# Dedicator of cytokinesis protein 9 (Dock9), Mus musculus [Q8BIK4]

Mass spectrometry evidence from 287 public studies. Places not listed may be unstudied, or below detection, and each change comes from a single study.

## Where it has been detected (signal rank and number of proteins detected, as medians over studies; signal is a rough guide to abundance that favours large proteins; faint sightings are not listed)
- forebrain; #430 of 7600 (1 study)
- glomerular endothelial cells; #440 of 4000 (1 study)
- thalamus; #700 of 8800 (1 study)
- MIN6 cells; #1100 of 8300 (1 study)
- brain endothelial cells; #800 of 4300 (5 studies, 560 to 1400)
- liver endothelial cells; #840 of 4100 (1 study)
- glomeruli; #1300 of 9700 (1 study)
- ML-1 cells; #1100 of 7000 (1 study)
- cortical GFP-negative cells; #870 of 3900 (2 studies, 160 to 1600)
- liver sinusoidal endothelial cells; #1100 of 6500 (1 study)
- LLC cells; #1100 of 5500 (1 study)
- posterior presomitic mesoderm; #1600 of 7400 (1 study)
- spermatocytes; #1600 of 7000 (1 study)
- subcutaneous adipose tissue; #2000 of 8700 (1 study)
- lung; #1600 of 5700 (18 studies, middle half 1300 to 2400)
- type II pneumocytes; #880 of 1600 (1 study)
- bEnd.3 cells; #1700 of 5300 (2 studies, 1300 to 2000)
- kidney glomerulus; #2200 of 8800 (1 study)
- T cells; #2000 of 7400 (1 study)
- hippocampal slice culture; #1000 of 1800 (1 study)
- lung fibroblasts; #2100 of 7100 (1 study)
- brain; #1900 of 5900 (30 studies, middle half 1200 to 2500)
- adipose tissue; #2000 of 6500 (1 study)
- bone marrow; #2000 of 6200 (1 study)
- anterior presomitic mesoderm; #2200 of 7500 (1 study)
- cerebral microvessels; #1200 of 2300 (1 study)
- cerebellum; #1900 of 5500 (9 studies, middle half 1100 to 2200)
- visceral adipose tissue; #2400 of 8700 (1 study)
- gonadal white adipocytes; #2200 of 7600 (1 study)
- diaphragm; #2000 of 6100 (1 study)
- cerebral cortex; #2100 of 6600 (9 studies, middle half 1600 to 3700)
- hippocampal neurons; #2200 of 7300 (2 studies, 2000 to 2400)
- spermatogonia; #2000 of 5900 (2 studies, 1600 to 2500)
- spinal cord; #2000 of 5300 (2 studies, 1900 to 2000)
- dorsal root ganglion; #2400 of 7900 (3 studies, 520 to 3100)
- cultured hippocampal neurons; #1800 of 4400 (1 study)
- somites; #2300 of 7500 (1 study)
- sciatic nerve; #2200 of 6400 (5 studies, 1800 to 2500)
- aorta; #1900 of 4800 (1 study)
- hippocampus; #1900 of 4700 (34 studies, middle half 1400 to 2400)
- podocytes; #2500 of 7400 (1 study)
- epididymal white adipose tissue; #2300 of 6200 (3 studies, 2300 to 2400)
- prefrontal cortex; #2300 of 5600 (4 studies, 1600 to 2400)
- MH22a cells; #2500 of 6300 (1 study)
- ovary; #2600 of 6900 (2 studies, 2200 to 3000)
- dentate gyrus; #2200 of 4700 (1 study)
- cardiomyocytes; #2400 of 5800 (2 studies, 2300 to 2600)
- astrocytes; #2700 of 6800 (2 studies, 2200 to 3100)
- thoracic aorta; #2900 of 7900 (1 study)
- brown adipose tissue; #2200 of 4700 (8 studies, middle half 1500 to 3100)
- Purkinje cells; #1700 of 2600 (1 study)
- full-grown oocytes; #2100 of 3800 (2 studies, 1700 to 2400)
- heart; #2400 of 4900 (10 studies, middle half 1900 to 3000)
- subcutaneous white adipose tissue; #2700 of 6100 (3 studies, 2700 to 3900)
- alveolar type 2 cells; #2100 of 3700 (1 study)
- B cells; #2900 of 7000 (2 studies, 2700 to 3200)
- microglia; #2800 of 6300 (3 studies, 2100 to 3200)
- neural retina; #2800 of 6200 (2 studies, 2000 to 3700)
- hypothalamus; #2800 of 6300 (6 studies, 560 to 3700)
- cortex; #2600 of 5400 (2 studies, 2600 to 2700)
- striatum; #2800 of 5700 (7 studies, 680 to 3200)
- gonadal adipose tissue; #3000 of 6400 (1 study)
- glomerulus; #2400 of 4200 (3 studies, 1700 to 3400)
- nucleus accumbens; #2800 of 5400 (1 study)
- kidney; #2900 of 5900 (17 studies, middle half 2400 to 3400)
- late 2-cell embryo; #2800 of 5200 (2 studies, 2600 to 3000)
- lung tumor; #2900 of 5500 (1 study)
- NIH-3T3 cells; #3000 of 5500 (2 studies, 2400 to 3500)
- late 1-cell embryo; #2900 of 5200 (2 studies, 2600 to 3200)
- cortical neurons; #2800 of 4900 (3 studies, 1600 to 3000)
- retina; #3400 of 6700 (4 studies, 1500 to 5400)
- spleen; #3600 of 7500 (3 studies, 2700 to 6300)
- MII oocytes; #3000 of 5200 (2 studies)
- oocytes; #2800 of 4700 (2 studies, 2000 to 3700)
- stomach; #3700 of 7700 (3 studies, 2800 to 5000)
- primary neurons; #4000 of 9200 (1 study)
- large intestine; #3600 of 7300 (1 study)
- mIMCD3 cells; #3200 of 5400 (1 study)
- heart left ventricle; #3100 of 5100 (1 study)
- paw skin; #3600 of 6900 (2 studies, 3400 to 3800)
- T-cell blasts; #2800 of 4100 (1 study)
- kidney tubules; #3400 of 6100 (2 studies, 3100 to 3600)
- testis; #4000 of 8400 (3 studies, 3500 to 5400)
- embryonic stem cells; #3500 of 6400 (6 studies, 3000 to 5500)
- mini-oocytes; #3500 of 6000 (1 study)
- midbrain; #3200 of 5100 (1 study)
- pancreatic islets; #3800 of 7200 (4 studies, 3400 to 4200)
- liver; #3700 of 6400 (16 studies, middle half 3000 to 4400)
- embryonic fibroblasts; #3800 of 6800 (7 studies, 1100 to 5900)
- left atrium; #3400 of 5500 (1 study)
- right ventricle; #3300 of 5100 (1 study)
- small intestine; #3400 of 5200 (1 study)
- colon; #4400 of 8800 (3 studies, 4100 to 4700)
- right atrium; #3600 of 5500 (2 studies, 3500 to 3800)
- embryo head; #4200 of 7400 (1 study)
- skeletal muscle; #4300 of 7500 (2 studies, 3600 to 5000)
- cortical astrocytes; #4000 of 6500 (1 study)
- Th17 cells; #3900 of 6000 (1 study)
- colon epithelium (Mus musculus with Citrobacter rodentium); #4000 of 6300 (1 study)
- E0771 cells; #4000 of 6000 (1 study)
- tenocytes; #4200 of 6200 (1 study)
- CD8+ T cells; #4700 of 7100 (3 studies, 4000 to 4900)
- Th2 cells; #4800 of 7200 (2 studies, 4700 to 4800)
- pancreas; #4800 of 7000 (3 studies, 1100 to 5500)
- C2C12 cells; #5000 of 7200 (1 study)
- hepatoma cells; #6000 of 8600 (1 study)

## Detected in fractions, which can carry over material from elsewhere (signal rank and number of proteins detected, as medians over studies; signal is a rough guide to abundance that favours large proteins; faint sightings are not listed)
- dermal microvascular endothelial cells, extracellular vesicles; #87 of 3300 (1 study)
- brain, myelin; #130 of 1300 (2 studies, 32 to 230)
- TKE2 cells, extracellular vesicles; #120 of 1200 (1 study)
- brain, membranes; #270 of 4300 (2 studies, 220 to 310)
- spinal cord, insoluble fraction; #440 of 3800 (1 study)
- cerebral cortex, synaptoneurosomes; #810 of 8600 (1 study)
- 4T1 cells, extracellular vesicles; #330 of 1100 (1 study)
- brain and spinal cord, myelin; #750 of 4400 (1 study)
- hippocampus, FACS-sorted mossy fiber synaptosomes; #580 of 2400 (1 study)
- hippocampus, synaptosomes; #990 of 6400 (2 studies, 740 to 1200)
- brain, extracellular vesicles; #810 of 3700 (1 study)
- lung, integral membranes; #620 of 2200 (1 study)
- bone marrow, cytoplasm; #1500 of 8000 (1 study)
- cerebral cortex, synaptosomes; #1400 of 6400 (2 studies, 1000 to 1700)
- lung, nuclear extract; #2000 of 7400 (1 study)
- hippocampus, cytosol; #2100 of 7800 (1 study)
- striatum, synaptosomes; #2200 of 7800 (1 study)
- cerebral cortex, cytosol; #2400 of 8200 (1 study)

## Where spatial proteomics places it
- plasma membrane (UniProt gives endomembrane system); E14TG2a cells

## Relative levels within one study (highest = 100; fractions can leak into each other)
- glomerular endothelial cells 100, podocytes 5, mesangial cells 2
- brain 100, kidney 66, liver 40
- brain 100, kidney 65, liver 37
- lung 100, bone marrow 60, brain 57, subcutaneous white adipose tissue 43, down to small intestine 28
- sciatic nerve 100, dorsal spinal cord 98, dorsal root ganglion 59, paw skin 48
- cerebellum 100, hippocampus 69, septum 62, tectum 60, down to olfactory bulb 45
- fractions of 4T1 cells: small extracellular vesicles 100, blebbisomes 30, large extracellular vesicles 29, motile vesicles 21, down to 2800 g pellet 15

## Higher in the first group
- TLR9 ligand added vs none, in wild-type B cells stimulated with anti-IgM and anti-CD40 — splenic CD23+ B cells from mice, purified and stimulated in vitro — 1.8x (n=4)
- TLR9 ligand added vs none, in Rock1 knockout B cells stimulated with anti-IgM and anti-CD40 — splenic CD23+ B cells from mice, purified and stimulated in vitro — 1.9x (n=4)
- lysolecithin lesion at 7 dpi vs no injection — corpus callosum of mice — 2.4x (n=4)
- day 3 vs day 0 of reprogramming, wild-type — mouse embryonic fibroblasts and early iPSC colonies during reprogramming with Yamanaka factors — 1.7x (n=3)
- Kdm5b knockout pool vs wild type — immortalized adult-derived mouse microglial (IMG) cells — 1.7x (n=3)
- Kdm5b knockout pool vs wild type, both with 50 mM ethanol for 24 h — immortalized adult-derived mouse microglial (IMG) cells — 2.3x (n=3)
- APP NL-G-F knock-in vs wild type, 12 months old — CD11b-positive microglia isolated from cerebrum of mice — 3x (n=3)
- postnatal day 15 vs day 10 — oocytes isolated from mouse ovaries — 1.6x (n=6)

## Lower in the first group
- blastocyst vs full-grown oocyte — blastocysts from C57BL/6J female x PWK/PhJ male mice, cultured in vitro from 8-cell embryos vs full-grown oocytes of C57BL/6J female mice — quantified only in Full-grown oocyte (n=2)
- CYLD-deficient vs wild-type, day 3 of reprogramming — mouse embryonic fibroblasts and early iPSC colonies during reprogramming with Yamanaka factors — 1.5x (n=3)
- CYLD-deficient vs wild-type, day 4 of reprogramming — mouse embryonic fibroblasts and early iPSC colonies during reprogramming with Yamanaka factors — 1.7x (n=3)
- medium from Atg7 knockout adipocytes vs medium from wild type adipocytes, both on high-fat diet — medium conditioned for 24 h by gonadal white adipose tissue adipocytes from high-fat-diet-fed mice — 2.9x (n=4)
- heterozygous Chchd10 mutant knock-in vs wild type — heart tissue of mice — 1.5x (n=4)
- differentiated enterocyte-like state (Wnt inhibition with IWP-2) vs crypt-like state (Wnt stimulation with CHIR99021) — mini-gut organoids grown from mouse Lgr5+ intestinal stem cells in Matrigel — 2x (n=3)
- differentiated (Wnt inhibition, IWP-2) vs crypt-like (Wnt stimulation, CHIR99021) — mini-gut organoids grown in Matrigel from mouse Lgr5+ intestinal stem cells — 2.1x (n=3)
- Foxn1 overexpression vs GFP control, both in normoxia — cultured mouse keratinocytes co-cultured with dermal fibroblasts — 1.5x
- 4F mini-oocytes (day 21) vs in vivo fully grown oocytes — oocyte-like cells (mini-oocytes) induced in culture from mouse embryonic stem cells vs fully grown oocytes collected from ovaries of mice — 1.8x (n=3)
- 8F mini-oocytes (day 21) vs in vivo fully grown oocytes — oocyte-like cells (mini-oocytes) induced in culture from mouse embryonic stem cells vs fully grown oocytes collected from ovaries of mice — 1.8x (n=3)
- zygotene vs leptotene spermatocytes — sorted male germ cells from mouse testis — 1.5x (n=3)
- early pachytene vs zygotene spermatocytes — sorted male germ cells from mouse testis — 2.4x (n=3)

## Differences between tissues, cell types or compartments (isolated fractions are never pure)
- MoVes vs small EVs — extracellular vesicles from mouse 4T1 breast cancer cells — 4.1x lower (n=3)
- MoVes vs large EVs — extracellular vesicles from mouse 4T1 breast cancer cells — 1.6x lower (n=3)
- isolated brain endothelial cells vs full brain tissue — Mus musculus — 11x higher (n=4)
- cerebellum vs hippocampus, males — Mus musculus synaptic membranes — 3.8x higher (n=4)
- cerebellum vs frontal cortex — Mus musculus — 1.9x higher (n=8)
- GFP-positive interneurons vs GFP-negative cells, both sham — Mus musculus — 2.3x lower (n=6)
- cTECs vs mTECs — Mus musculus — 1.3x lower (n=3)
- dorsal spinal cord vs dorsal root ganglia — Mus musculus — 1.6x higher (n=6)
- hippocampus vs cerebral cortex — Mus musculus — 1.7x higher (n=16)
- kidney vs brain — Mus musculus — 1.5x lower (n=2)
- kidney vs brain — Mus musculus — 1.6x lower (n=2)
- liver vs brain — Mus musculus — 2.5x lower (n=2)
- liver vs brain — Mus musculus — 2.7x lower (n=2)
- lung vs liver, ZT7 — Mus musculus nuclear extract — 5.4x higher (n=3)
- lung vs liver, ZT10 — Mus musculus nuclear extract — 3.2x higher (n=3)
- mesangial cells vs endothelial cells — Mus musculus — 46x lower (n=5)
- podocytes vs endothelial cells — Mus musculus — 18x lower (n=5)
- TIS vs parental cell lysate — Mus musculus T-cell blasts — 8.2x higher (n=3)
- exosomes vs parental cell lysate — Mus musculus T-cell blasts — 5.7x higher (n=3)
- TIS vs parental cell lysate — Mus musculus T-cell blasts — 4.8x higher (n=3)
- exosomes vs parental cell lysate — Mus musculus T-cell blasts — 3.3x higher (n=3)

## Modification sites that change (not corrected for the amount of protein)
- S1195 phosphorylation (Q8BIK4): pilocarpine-induced status epilepticus vs mock treatment, both 4 h after, diazepam given to both — hippocampus of adult male C57BL/6N mice — 1.6x lower (n=4)
- S1284 phosphorylation (Q8BIK4): Fgfr2 lacking exon 18 vs full-length Fgfr2 — mouse NMuMG mammary epithelial cells stably expressing the indicated construct — quantified only in Fgfr2-dE18 (n=4)
- S936 phosphorylation (Q8BIK4): Fgfr2 lacking exon 18 overexpression vs GFP — mouse NMuMG mammary epithelial cells stably expressing the indicated construct — quantified only in Fgfr2-dE18 (n=4)
- S936 phosphorylation (Q8BIK4): Fgfr2 lacking exon 18 vs full-length Fgfr2 — mouse NMuMG mammary epithelial cells stably expressing the indicated construct — quantified only in Fgfr2-dE18 (n=4)
- T1220 phosphorylation (Q8BIK4): high KCl (56 mM, 5 min) vs low KCl (5.6 mM, 5 min) — cultured hippocampal neurons from mouse embryos (DIV21) — 1.6x lower (n=4)
- Y1246 phosphorylation (Q8BIK4): Fgfr2 lacking exon 18 overexpression vs GFP — mouse NMuMG mammary epithelial cells stably expressing the indicated construct — quantified only in Fgfr2-dE18 (n=4)
- Y1246 phosphotyrosine (Q8BIK4): Fgfr2 lacking exon 18 vs full-length Fgfr2 — mouse NMuMG mammary epithelial cells stably expressing the indicated construct — 13x higher (n=3)
- Y351 phosphotyrosine (Q8BIK4): Fgfr2 lacking exon 18 vs full-length Fgfr2 — mouse NMuMG mammary epithelial cells stably expressing the indicated construct — 6.4x higher (n=3)